== Canis lupus PRDX4 Peroxiredoxin ==

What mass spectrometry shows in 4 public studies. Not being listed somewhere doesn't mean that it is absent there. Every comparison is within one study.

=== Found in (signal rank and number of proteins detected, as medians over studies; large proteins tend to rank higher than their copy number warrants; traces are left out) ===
- mammary tumor | rank 390 of 2000 (1 study)
- endothelial colony-forming cells | rank 880 of 7200 (1 study)
- SI-6 cells (Canis lupus familiaris with Influenza A virus) | rank 760 of 1300 (1 study)
- MDCK cells (Canis lupus familiaris with Influenza A virus) | rank 820 of 1300 (1 study)

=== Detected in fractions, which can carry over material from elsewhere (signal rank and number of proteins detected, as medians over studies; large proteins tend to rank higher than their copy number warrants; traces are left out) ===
- duodenum, mucus | rank 230 of 3300 (1 study)
- jejunum, mucus | rank 310 of 3500 (1 study)
- cecum, mucus | rank 320 of 2700 (1 study)
- distal colon, mucus | rank 380 of 3600 (1 study)
- proximal colon, mucus | rank 360 of 3200 (1 study)
- ileum, mucus | rank 370 of 3100 (1 study)